**Homo sapiens CC2D2B (Protein CC2D2B) [Q6DHV5]**

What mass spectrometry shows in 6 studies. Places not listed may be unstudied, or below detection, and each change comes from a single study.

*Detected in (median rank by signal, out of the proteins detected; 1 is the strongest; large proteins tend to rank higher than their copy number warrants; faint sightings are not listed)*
SW1463 cells	rank 3400 of 8600 (1 study)
adrenal gland	rank 2200 of 3600 (1 study)
LP-1 cells	rank 4500 of 8100 (1 study)

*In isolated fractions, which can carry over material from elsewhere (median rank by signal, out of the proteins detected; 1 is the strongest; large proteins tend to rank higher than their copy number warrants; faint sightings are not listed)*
ASC52telo cells, extracellular vesicles	rank 1100 of 3700 (1 study)

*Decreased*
human SH-SY5Y neuroblastoma cells; retinoic acid then retinoic acid plus TPA in 10% FBS for 6 days vs undifferentiated: 2-fold (n=3)
human SH-SY5Y neuroblastoma cells; retinoic acid then retinoic acid plus TPA in 3% FBS for 6 days vs undifferentiated: 1.5-fold (n=3)

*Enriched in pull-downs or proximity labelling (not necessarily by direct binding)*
anti-GFP pull-downs from human HEK293 cells; GFP-NRBP1 pull-down vs wild-type cells (no GFP), untreated: 2.3-fold (n=5, technical repeats)